RECQL – ATP-dependent DNA helicase, Sus scrofa

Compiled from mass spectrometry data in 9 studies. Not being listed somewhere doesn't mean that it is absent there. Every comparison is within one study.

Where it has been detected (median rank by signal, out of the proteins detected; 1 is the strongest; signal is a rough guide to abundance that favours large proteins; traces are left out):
granulosa cells — #980 of 3700 (2 studies, 540 to 1400)
pancreatic ductal organoids — #2100 of 8300 (1 study)
anterior pituitary cells — #1800 of 6400 (1 study)
peripheral blood mononuclear cells — #1700 of 2800 (1 study)
pituitary gland — #3300 of 6400 (1 study)
lung — #3300 of 6100 (1 study)
liver — #3600 of 5600 (1 study)
pancreas — #3800 of 6000 (1 study)